SCO0203 – Two-component sensor, Streptomyces coelicolor

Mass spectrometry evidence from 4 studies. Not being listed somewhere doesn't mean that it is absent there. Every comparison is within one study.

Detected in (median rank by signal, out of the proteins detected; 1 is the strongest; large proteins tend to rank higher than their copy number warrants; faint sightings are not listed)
cultured cells [rank 530 of 1900 (4 studies, 220 to 940)]

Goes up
Streptomyces coelicolor colonies grown on SFM agar; strain 2H1I vs wild type: 4.6x (n=3)
Streptomyces coelicolor colonies grown on SFM agar; strain 8H1B vs wild type: 1.9x (n=3)

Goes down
mycelium of Streptomyces coelicolor M145 from batch fermentations; 41 h vs 29 h after inoculation (after vs before phosphate depletion): 2.4x (n=3)
mycelium of Streptomyces coelicolor M1152 from batch fermentations; 65 h vs 33 h after inoculation (after vs before phosphate depletion): 5.3x (n=3)